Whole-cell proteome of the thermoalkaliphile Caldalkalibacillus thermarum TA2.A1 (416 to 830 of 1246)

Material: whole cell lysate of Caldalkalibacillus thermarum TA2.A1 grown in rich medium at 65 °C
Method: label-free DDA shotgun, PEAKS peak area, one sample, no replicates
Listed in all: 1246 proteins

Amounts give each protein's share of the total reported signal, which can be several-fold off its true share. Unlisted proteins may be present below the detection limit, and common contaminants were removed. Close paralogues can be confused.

Rank	Id	Protein	Amount (ppm)
416	QZT32977.1	30S ribosomal protein S15	320
417	QZT33773.1	dihydrodipicolinate synthase family protein	320
418	QZT33155.1	diaminopimelate decarboxylase	320
419	QZT34941.1	acetyl-CoA carboxylase carboxyltransferase subunit beta	320
420	QZT33662.1	hypothetical protein HUR95_15765	320
421	QZT32889.1	thiol peroxidase	310
422	QZT35263.1	peptide-binding protein	310
423	QZT34346.1	bifunctional UDP-N-acetylglucosamine diphosphorylase/glucosamine-1-phosphate N-acetyltransferase GlmU	300
424	QZT34742.1	type I-B CRISPR-associated protein Cas5b	300
425	QZT33393.1	deoxyribose-phosphate aldolase	300
426	QZT34416.1	30S ribosomal protein S12	300
427	QZT35250.1	acyl-CoA dehydrogenase	300
428	QZT34765.1	MBL fold metallo-hydrolase	300
429	QZT34196.1	CTP synthase	300
430	QZT34027.1	response regulator transcription factor	300
431	QZT34398.1	serine O-acetyltransferase	300
432	QZT32863.1	low molecular weight phosphotyrosine protein phosphatase	300
433	QZT33737.1	TIGR01457 family HAD-type hydrolase	300
434	QZT32741.1	pantoate--beta-alanine ligase	290
435	QZT35266.1	TatD family hydrolase	290
436	QZT33477.1	adenine phosphoribosyltransferase	290
437	QZT34540.1	acyl--CoA ligase	290
438	QZT34888.1	2-oxoglutarate dehydrogenase E1 component	290
439	QZT34943.1	acyl-CoA thioesterase	290
440	QZT34261.1	50S ribosomal protein L9	290
441	QZT34984.1	M42 family metallopeptidase	290
442	QZT33182.1	deoxyribonuclease IV	290
443	QZT34104.1	Zn-dependent hydrolase	280
444	QZT33365.1	glycine--tRNA ligase subunit beta	280
445	QZT34162.1	NADH-quinone oxidoreductase subunit C	280
446	QZT35335.1	copper chaperone CopZ	280
447	QZT32482.1	DoxX family protein	280
448	QZT32729.1	ubiquinol-cytochrome c reductase iron-sulfur subunit	280
449	QZT32724.1	3-phosphoshikimate 1-carboxyvinyltransferase	280
450	QZT34820.1	M55 family metallopeptidase	280
451	QZT33364.1	TIM barrel protein	280
452	QZT34972.1	2-isopropylmalate synthase	270
453	QZT33796.1	cob(I)yrinic acid a c-diamide adenosyltransferase	270
454	QZT33352.1	cyclase family protein	270
455	QZT34366.1	hypoxanthine phosphoribosyltransferase	270
456	QZT32745.1	amidohydrolase	270
457	QZT34291.1	tRNA uridine-5-carboxymethylaminomethyl(34) synthesis GTPase MnmE	270
458	QZT34283.1	redox-regulated ATPase YchF	270
459	QZT33503.1	50S ribosomal protein L21	260
460	QZT32867.1	PTS glucose transporter subunit IIA	260
461	QZT32662.1	DNA repair protein RecN	260
462	QZT33508.1	septum site-determining protein MinD	260
463	QZT34874.1	aldehyde dehydrogenase family protein	260
464	QZT32912.1	DsrE/DsrF/DrsH-like family protein	260
465	QZT32826.1	50S ribosomal protein L19	260
466	QZT33471.1	ABC transporter ATP-binding protein	260
467	QZT34924.1	glycine/betaine ABC transporter	260
468	QZT32822.1	30S ribosomal protein S16	250
469	QZT33744.1	metal ABC transporter ATP-binding protein	250
470	QZT34626.1	2-dehydropantoate 2-reductase	250
471	QZT34863.1	dipeptide ABC transporter ATP-binding protein	250
472	QZT33339.1	redoxin domain-containing protein	240
473	QZT33369.1		240
474	QZT33164.1	purine-nucleoside phosphorylase	240
475	QZT33095.1	DivIVA domain-containing protein	240
476	QZT35343.1	hypothetical protein HUR95_06915	240
477	QZT34613.1	phosphoribosylaminoimidazolesuccinocarboxamide synthase	240
478	QZT35477.1	tRNA 2-thiouridine(34) synthase MnmA	230
479	QZT35254.1	aminotransferase class I/II-fold pyridoxal phosphate-dependent enzyme	230
480	QZT34616.1	phosphoribosylformylglycinamidine synthase subunit PurL	230
481	QZT32605.1	nitroreductase	230
482	QZT32462.1	O-methyltransferase	230
483	QZT33366.1	glycine--tRNA ligase subunit alpha	220
484	QZT35008.1	LL-diaminopimelate aminotransferase	220
485	QZT35441.1	inositol monophosphatase family protein	220
486	QZT33544.1	XTP/dITP diphosphatase	220
487	QZT32790.1	nicotinate phosphoribosyltransferase	220
488	QZT33098.1	YggS family pyridoxal phosphate-dependent enzyme	220
489	QZT32775.1	bifunctional pyr operon transcriptional regulator/uracil phosphoribosyltransferase PyrR	220
490	QZT34405.1	50S ribosomal protein L33	220
491	QZT33380.1	GatB/YqeY domain-containing protein	220
492	QZT34245.1	carbon-nitrogen hydrolase family protein	220
493	QZT33611.1	helix-turn-helix transcriptional regulator	210
494	QZT33189.1	DUF1885 family protein	210
495	QZT34335.1	16S rRNA (cytidine(1402)-2'-O)-methyltransferase	210
496	QZT34427.1	50S ribosomal protein L16	210
497	QZT34862.1	ABC transporter ATP-binding protein	210
498	QZT33257.1	YugN-like family protein	210
499	QZT33317.1	molybdopterin molybdotransferase MoeA	210
500	QZT32519.1	fumarylacetoacetate hydrolase family protein	210
501	QZT34188.1	50S ribosomal protein L31	210
502	QZT33377.1	hypothetical protein HUR95_14140	210
503	QZT34118.1	aminotransferase class I/II-fold pyridoxal phosphate-dependent enzyme	200
504	QZT34425.1	50S ribosomal protein L22	200
505	QZT32577.1	N-acetyldiaminopimelate deacetylase	200
506	QZT34271.1	BMC domain-containing protein	200
507	QZT32799.1	peptide deformylase	200
508	QZT35059.1	catabolite control protein A	200
509	QZT33287.1	glycerate kinase	200
510	QZT33347.1	esterase family protein	200
511	QZT33116.1	UDP-N-acetylmuramoyl-L-alanyl-D-glutamate--2 6-diaminopimelate ligase	200
512	QZT32800.1	methionyl-tRNA formyltransferase	200
513	QZT34307.1	DNA gyrase subunit A	190
514	QZT34415.1	50S ribosomal protein L7ae-like protein	190
515	QZT32905.1	DsrE/DsrF/DrsH-like family protein	190
516	QZT33687.1	DUF4241 domain-containing protein	190
517	QZT33654.1	IS200/IS605 family transposase	190
518	QZT33685.1	IS200/IS605 family transposase	190
519	QZT33308.1	ThiF family adenylyltransferase	190
520	QZT33933.1	peptide chain release factor 2	190
521	QZT34439.1	50S ribosomal protein L15	180
522	QZT34127.1	TRAP transporter substrate-binding protein	180
523	QZT33415.1	ribosome silencing factor	180
524	QZT34369.1	Hsp33 family molecular chaperone HslO	180
525	QZT32548.1	metalloregulator ArsR/SmtB family transcription factor	180
526	QZT33462.1	IreB family regulatory phosphoprotein	180
527	QZT34910.1	CBS domain-containing protein	180
528	QZT33741.1	lipoyl synthase	180
529	QZT32950.1	glycine C-acetyltransferase	180
530	QZT35235.1	5-dehydro-2-deoxygluconokinase	180
531	QZT32821.1	signal recognition particle protein	180
532	QZT32730.1	cytochrome b6	180
533	QZT33813.1	extracellular solute-binding protein	180
534	QZT32655.1	bifunctional methylenetetrahydrofolate dehydrogenase/methenyltetrahydrofolate cyclohydrolase FolD	180
535	QZT34351.1	transcription-repair coupling factor	170
536	QZT33446.1	carbon-nitrogen family hydrolase	170
537	QZT35462.1	phosphate/phosphite/phosphonate ABC transporter substrate-binding protein	170
538	QZT32510.1	citramalate synthase	170
539	QZT34510.1	arsenate reductase (thioredoxin)	170
540	QZT33650.1	hypothetical protein HUR95_15695	170
541	QZT33847.1	uroporphyrinogen decarboxylase	170
542	QZT33272.1	6-carboxytetrahydropterin synthase	170
543	QZT32525.1	NAD-dependent deacylase	170
544	QZT32715.1	chorismate synthase	170
545	QZT34430.1	50S ribosomal protein L14	170
546	QZT32866.1	phosphoenolpyruvate--protein phosphotransferase	170
547	QZT34237.1	N-6 DNA methylase	170
548	QZT35510.1	U32 family peptidase	170
549	QZT34212.1	agmatinase	170
550	QZT34761.1	3-oxoacyl-ACP reductase	170
551	QZT32531.1	MBL fold metallo-hydrolase	160
552	QZT33930.1	hypothetical protein HUR95_00335	160
553	QZT34022.1	hypothetical protein HUR95_00860	160
554	QZT32535.1	7-cyano-7-deazaguanine synthase QueC	160
555	QZT35128.1	phosphatidylglycerophosphatase A	160
556	QZT35102.1	acetate kinase	160
557	QZT35028.1	copper chaperone CopZ	160
558	QZT33370.1	cytidine deaminase	160
559	QZT33902.1	excinuclease ABC subunit UvrA	160
560	QZT34265.1	single-stranded DNA-binding protein	160
561	QZT33267.1	hypothetical protein HUR95_13355	160
562	QZT34646.1	cobalamin-binding protein	160
563	QZT32985.1	transcription termination factor NusA	160
564	QZT34132.1	AbgT family transporter	160
565	QZT33822.1	Uma2 family endonuclease	160
566	QZT32735.1	4-hydroxy-tetrahydrodipicolinate reductase	150
567	QZT35164.1	4-hydroxythreonine-4-phosphate dehydrogenase PdxA	150
568	QZT32585.1	ABC transporter substrate-binding protein	150
569	QZT34213.1	polyamine aminopropyltransferase	150
570	QZT32595.1	ABC-ATPase domain-containing protein	150
571	QZT34871.1	TRAP transporter substrate-binding protein	150
572	QZT34453.1	50S ribosomal protein L13	150
573	QZT33166.1	phosphopentomutase	150
574	QZT34642.1	ABC transporter permease	150
575	QZT35277.1	PaaI family thioesterase	150
576	QZT34300.1	S4 domain-containing protein YaaA	150
577	QZT35147.1	TrkA family potassium uptake protein	150
578	QZT34438.1	50S ribosomal protein L30	150
579	QZT34019.1	helix-turn-helix domain-containing protein	150
580	QZT34548.1	threonine synthase	150
581	QZT32540.1	alpha/beta hydrolase	150
582	QZT35194.1	DUF4352 domain-containing protein	140
583	QZT32677.1	methylmalonyl-CoA mutase family protein	140
584	QZT35149.1	amidase	140
585	QZT32796.1	DNA-directed RNA polymerase subunit omega	140
586	QZT34668.1	histidine phosphatase family protein	140
587	QZT34191.1	transcription termination factor Rho	140
588	QZT34244.1	GNAT family N-acetyltransferase	140
589	QZT33142.1	cytochrome c biogenesis protein CcsA	140
590	QZT34333.1	DNA replication initiation control protein YabA	140
591	QZT33854.1	KamA family radical SAM protein	140
592	QZT34995.1	selenide water dikinase SelD	140
593	QZT34844.1	M3 family oligoendopeptidase	140
594	QZT33817.1	alpha-glucosidase	140
595	QZT32819.1	signal recognition particle-docking protein FtsY	140
596	QZT35221.1	hypothetical protein HUR95_00595	140
597	QZT33243.1	Cys-tRNA(Pro) deacylase	140
598	QZT34535.1	glutamate 5-kinase	140
599	QZT34554.1	type II toxin-antitoxin system PemK/MazF family toxin	140
600	QZT33808.1	proline dehydrogenase	140
601	QZT34193.1	UDP-N-acetylglucosamine 1-carboxyvinyltransferase	140
602	QZT33126.1	acyl-CoA carboxylase subunit beta	130
603	QZT33481.1	protein translocase subunit SecD	130
604	QZT34098.1	5-deoxy-glucuronate isomerase	130
605	QZT34288.1	nucleoid occlusion protein	130
606	QZT35269.1	dihydroneopterin aldolase	130
607	QZT34440.1	preprotein translocase subunit SecY	130
608	QZT34355.1	MazG family protein	130
609	QZT34372.1	aminodeoxychorismate/anthranilate synthase component II	130
610	QZT32736.1	methylglyoxal synthase	130
611	QZT35305.1	acetylornithine transaminase	130
612	QZT35369.1	rhodanese-like domain-containing protein	130
613	QZT35521.1	DUF1028 domain-containing protein	130
614	QZT35160.1	AAA family ATPase	130
615	QZT34422.1	50S ribosomal protein L23	130
616	QZT35387.1	methylmalonyl-CoA carboxyltransferase	130
617	QZT32815.1	acyl carrier protein	130
618	QZT35243.1	M20 family metallo-hydrolase	120
619	QZT33499.1		120
620	QZT34449.1	50S ribosomal protein L17	120
621	QZT32805.1	50S ribosomal protein L28	120
622	QZT34813.1	TAXI family TRAP transporter solute-binding subunit	120
623	QZT35251.1	acyl-CoA dehydrogenase	120
624	QZT33398.1	molecular chaperone DnaJ	120
625	QZT34444.1	translation initiation factor IF-1	120
626	QZT32653.1	transcription antitermination factor NusB	120
627	QZT32871.1	macro domain-containing protein	120
628	QZT35386.1	lipoyl(octanoyl) transferase LipB	120
629	QZT35094.1	Xaa-Pro peptidase family protein	120
630	QZT34801.1	aminotransferase A	120
631	QZT34175.1	thioredoxin family protein	120
632	QZT32942.1	YlbF family regulator	120
633	QZT34656.1	DUF1002 domain-containing protein	120
634	QZT32994.1	UMP kinase	120
635	QZT35383.1	polyprenyl synthetase family protein	110
636	QZT33281.1	sulfur carrier protein ThiS	110
637	QZT34163.1	NADH-quinone oxidoreductase subunit B	110
638	QZT32487.1	o-succinylbenzoate synthase	110
639	QZT33318.1	MoaD/ThiS family protein	110
640	QZT33402.1	translation elongation factor 4	110
641	QZT33925.1	methionine biosynthesis PLP-dependent protein	110
642	QZT35328.1	C40 family peptidase	110
643	QZT35262.1	aminotransferase class V-fold PLP-dependent enzyme	110
644	QZT35159.1	exonuclease SbcCD subunit D	100
645	QZT34638.1	DNA helicase PcrA	100
646	QZT32491.1	D-aminoacylase	100
647	QZT34384.1	carboxylating nicotinate-nucleotide diphosphorylase	100
648	QZT34712.1	hypothetical protein HUR95_05240	100
649	QZT33857.1	prephenate dehydratase	100
650	QZT34131.1	amidohydrolase	100
651	QZT35470.1	helix-turn-helix transcriptional regulator	100
652	QZT34629.1	DUF2294 domain-containing protein	100
653	QZT34097.1	CoA-acylating methylmalonate-semialdehyde dehydrogenase	100
654	QZT34396.1	2-C-methyl-D-erythritol 4-phosphate cytidylyltransferase	100
655	QZT33603.1	hypothetical protein HUR95_15420	100
656	QZT35479.1	preprotein translocase subunit YajC	99
657	QZT33274.1	cold-shock protein	98
658	QZT34258.1	NTP transferase domain-containing protein	98
659	QZT33310.1	molybdenum cofactor biosynthesis protein MoaE	97
660	QZT33359.1	class I SAM-dependent methyltransferase	96
661	QZT34726.1	argininosuccinate lyase	95
662	QZT34100.1	3D-(3 5/4)-trihydroxycyclohexane-1 2-dione acylhydrolase (decyclizing)	93
663	QZT32618.1	asparaginase	93
664	QZT35281.1	enoyl-CoA hydratase/isomerase family protein	93
665	QZT32970.1	aspartate kinase	93
666	QZT32947.1	cytochrome c oxidase subunit 3	92
667	QZT34032.1	YigZ family protein	92
668	QZT34197.1	cobalamin-dependent protein	92
669	QZT33862.1	ribonuclease R	92
670	QZT33029.1	FADH(2)-oxidizing methylenetetrahydrofolate--tRNA-(uracil(54)-C(5))-methyltransferase TrmFO	90
671	QZT34739.1	CRISPR-associated endoribonuclease Cas6	89
672	QZT33487.1	tRNA guanosine(34) transglycosylase Tgt	89
673	QZT32793.1	YicC family protein	89
674	QZT34020.1	tetratricopeptide repeat protein	89
675	QZT34685.1	(Fe-S)-binding protein	88
676	QZT35101.1	class I SAM-dependent methyltransferase	87
677	QZT34978.1	50S ribosomal protein L35	86
678	QZT34378.1	transcription elongation factor GreA	86
679	QZT35525.1	protoporphyrinogen oxidase	86
680	QZT35208.1	lysophospholipase	85
681	QZT32670.1	phosphate butyryltransferase	84
682	QZT34442.1	type I methionyl aminopeptidase	84
683	QZT34429.1	30S ribosomal protein S17	84
684	QZT34979.1	50S ribosomal protein L20	83
685	QZT35241.1	FAD-binding protein	83
686	QZT32797.1	bifunctional phosphopantothenoylcysteine decarboxylase/phosphopantothenate--cysteine ligase CoaBC	82
687	QZT33697.1	hypothetical protein HUR95_15970	82
688	QZT35451.1	hydroxyethylthiazole kinase	82
689	QZT32740.1	3-methyl-2-oxobutanoate hydroxymethyltransferase	81
690	QZT34204.1	DEAD/DEAH box helicase	81
691	QZT34611.1	5-(carboxyamino)imidazole ribonucleotide synthase	81
692	QZT33824.1	ABC transporter substrate-binding protein	81
693	QZT32812.1	ketoacyl-ACP synthase III	81
694	QZT35069.1	septation ring formation regulator EzrA	81
695	QZT32613.1	SDR family oxidoreductase	80
696	QZT33739.1	DUF3055 domain-containing protein	79
697	QZT34344.1	pur operon repressor	78
698	QZT32641.1	type II 3-dehydroquinate dehydratase	78
699	QZT34287.1	AAA family ATPase	78
700	QZT33876.1	formyltetrahydrofolate deformylase	78
701	QZT33689.1	DNA cytosine methyltransferase	77
702	QZT33397.1	50S ribosomal protein L11 methyltransferase	77
703	QZT34811.1	dUTP diphosphatase	77
704	QZT35443.1	Crp/Fnr family transcriptional regulator	76
705	QZT34078.1	glycoside hydrolase family 32 protein	76
706	QZT34714.1	ribonuclease HI	76
707	QZT34443.1	KOW domain-containing RNA-binding protein	75
708	QZT32731.1	c-type cytochrome	75
709	QZT33290.1	DUF1128 domain-containing protein	75
710	QZT32623.1	(d)CMP kinase	74
711	QZT32943.1	tRNA (N6-isopentenyl adenosine(37)-C2)-methylthiotransferase MiaB	74
712	QZT35126.1	GNAT family N-acetyltransferase	74
713	QZT35306.1	ornithine carbamoyltransferase	74
714	QZT34618.1	phosphoribosylglycinamide formyltransferase	73
715	QZT35216.1	FixH family protein	73
716	QZT34159.1	NADH-quinone oxidoreductase subunit NuoI	71
717	QZT34302.1	DNA topoisomerase (ATP-hydrolyzing) subunit B	71
718	QZT33897.1	bifunctional phosphoribosyl-AMP cyclohydrolase/phosphoribosyl-ATP diphosphatase HisIE	71
719	QZT34891.1	iron-containing alcohol dehydrogenase	71
720	QZT33706.1	hypothetical protein HUR95_16025	70
721	QZT34445.1	50S ribosomal protein L36	69
722	QZT34885.1	metal-sensitive transcriptional regulator	69
723	QZT33309.1	molybdopterin converting factor subunit 1	68
724	QZT32932.1	iron-sulfur cluster insertion protein ErpA	68
725	QZT34549.1	homoserine dehydrogenase	67
726	QZT34461.1	hydroxyphenylacetyl-CoA thioesterase PaaI	67
727	QZT34264.1	30S ribosomal protein S18	67
728	QZT34521.1	ABC transporter ATP-binding protein	65
729	QZT32850.1	LysR family transcriptional regulator	64
730	QZT35116.1	GTP pyrophosphokinase family protein	64
731	QZT32837.1	pyrroline-5-carboxylate reductase	64
732	QZT34321.1	PAS domain S-box protein	64
733	QZT32811.1	phosphate acyltransferase PlsX	62
734	QZT32530.1	tRNA (guanosine(46)-N7)-methyltransferase TrmB	62
735	QZT35290.1	redox-sensing transcriptional repressor Rex	62
736	QZT35114.1	oligoendopeptidase F	61
737	QZT33123.1	bacillithiol biosynthesis cysteine-adding enzyme BshC	61
738	QZT33490.1	Holliday junction branch migration protein RuvA	61
739	QZT32807.1	DAK2 domain-containing protein	61
740	QZT34395.1	PIN/TRAM domain-containing protein	60
741	QZT33916.1	SDR family oxidoreductase	60
742	QZT34634.1	amidohydrolase family protein	60
743	QZT33379.1	nodulation protein NfeD	59
744	QZT34329.1	dTMP kinase	59
745	QZT32661.1	NAD(+)/NADH kinase	59
746	QZT34580.1	tRNA (adenosine(37)-N6)-threonylcarbamoyltransferase complex dimerization subunit type 1 TsaB	59
747	QZT32824.1	ribosome maturation factor RimM	58
748	QZT33447.1	pyridoxal phosphate-dependent aminotransferase	57
749	QZT34958.1	transcriptional regulator NrdR	57
750	QZT34968.1	NupC/NupG family nucleoside CNT transporter	56
751	QZT34553.1	alanine racemase	56
752	QZT32960.1	DUF4115 domain-containing protein	56
753	QZT35366.1	GNAT family N-acetyltransferase	56
754	QZT33727.1	alanine racemase	56
755	QZT32956.1	TIGR00282 family metallophosphoesterase	55
756	QZT32921.1	GerMN domain-containing protein	55
757	QZT34352.1	peptidylprolyl isomerase	55
758	QZT32794.1	DUF370 domain-containing protein	54
759	QZT34615.1	phosphoribosylformylglycinamidine synthase subunit PurQ	54
760	QZT33520.1	type IV pilus twitching motility protein PilT	53
761	QZT33197.1	N-acetyltransferase	53
762	QZT33540.1	ATP-dependent protease ATP-binding subunit ClpX	53
763	QZT33785.1	sugar ABC transporter substrate-binding protein	52
764	QZT34225.1	glucosamine-6-phosphate deaminase	52
765	QZT33688.1	cytoplasmic protein	52
766	QZT33198.1	Crp/Fnr family transcriptional regulator	52
767	QZT33533.1	uroporphyrinogen-III synthase	51
768	QZT32606.1	LLM class flavin-dependent oxidoreductase	51
769	QZT35271.1	MgtC/SapB family protein	51
770	QZT33501.1	50S ribosomal protein L27	51
771	QZT35463.1	arsenate reductase (thioredoxin)	51
772	QZT33452.1	b(o/a)3-type cytochrome-c oxidase subunit 1	51
773	QZT34400.1	23S rRNA (guanosine(2251)-2'-O)-methyltransferase RlmB	51
774	QZT33284.1	protease HtpX	50
775	QZT33362.1	RNA polymerase sigma factor RpoD	50
776	QZT34330.1	cyclic-di-AMP receptor	50
777	QZT32587.1	L-seryl-tRNA(Sec) selenium transferase	50
778	QZT34130.1	amidohydrolase	50
779	QZT34282.1	sugar ABC transporter substrate-binding protein	50
780	QZT35511.1	ABC transporter permease	49
781	QZT34485.1	PaaI family thioesterase	49
782	QZT34993.1	cell division protein ZapA	49
783	QZT32806.1	Asp23/Gls24 family envelope stress response protein	49
784	QZT32817.1	ribonuclease III	49
785	QZT35276.1	phenylacetic acid degradation operon negative regulatory protein PaaX	48
786	QZT34523.1	MOSC domain-containing protein	48
787	QZT32652.1	Asp23/Gls24 family envelope stress response protein	48
788	QZT35097.1	signal peptide peptidase SppA	48
789	QZT33128.1	acetyl-CoA carboxylase biotin carboxylase subunit	48
790	QZT34556.1	RNA polymerase sigma factor SigB	48
791	QZT33863.1	alpha/beta fold hydrolase	47
792	QZT33797.1	histidinol-phosphatase HisJ family protein	47
793	QZT34691.1	DUF402 domain-containing protein	47
794	QZT33307.1	HAD family hydrolase	47
795	QZT34249.1	23S rRNA (pseudouridine(1915)-N(3))-methyltransferase RlmH	47
796	QZT34172.1	F0F1 ATP synthase subunit A	47
797	QZT33179.1	YlaI family protein	46
798	QZT35358.1	tRNA 4-thiouridine(8) synthase ThiI	46
799	QZT33460.1	DUF1292 domain-containing protein	46
800	QZT34519.1	23S rRNA (adenine(2503)-C(2))-methyltransferase RlmN	46
801	QZT35455.1	hypothetical protein HUR95_13380	45
802	QZT32508.1	HAD family hydrolase	45
803	QZT34289.1	16S rRNA (guanine(527)-N(7))-methyltransferase RsmG	45
804	QZT32539.1	selenocysteine-specific translation elongation factor	45
805	QZT33801.1	threonine-phosphate decarboxylase CobD	45
806	QZT34046.1	GDP-mannose 4 6-dehydratase	44
807	QZT34965.1	ABC transporter ATP-binding protein	44
808	QZT35468.1	nodulation protein NfeD	44
809	QZT34059.1	LCP family protein	44
810	QZT33169.1	transcriptional repressor	44
811	QZT34637.1	heptaprenylglyceryl phosphate synthase	44
812	QZT35115.1	hypothetical protein HUR95_07830	44
813	QZT33521.1	Flp pilus assembly complex ATPase component TadA	43
814	QZT34579.1	tRNA (adenosine(37)-N6)-threonylcarbamoyltransferase complex ATPase subunit type 1 TsaE	43
815	QZT32754.1	hypothetical protein HUR95_10200	43
816	QZT32984.1	YlxR family protein	43
817	QZT33789.1	bifunctional 4-hydroxy-2-oxoglutarate aldolase/2-dehydro-3-deoxy-phosphogluconate aldolase	43
818	QZT34284.1	DUF951 domain-containing protein	42
819	QZT33856.1	mechanosensitive ion channel family protein	42
820	QZT35268.1	anthranilate synthase component I family protein	42
821	QZT33245.1	DoxX family protein	42
822	QZT34334.1	tRNA1(Val) (adenine(37)-N6)-methyltransferase	42
823	QZT34250.1	trypsin-like peptidase domain-containing protein	42
824	QZT34983.1	LacI family transcriptional regulator	41
825	QZT34790.1	acyl-CoA dehydrogenase family protein	41
826	QZT33237.1	hypothetical protein HUR95_13190	41
827	QZT35133.1	hypothetical protein HUR95_07920	41
828	QZT35071.1	hypothetical protein HUR95_07565	41
829	QZT33314.1	GTP 3' 8-cyclase MoaA	40
830	QZT34866.1	hypothetical protein HUR95_06340	40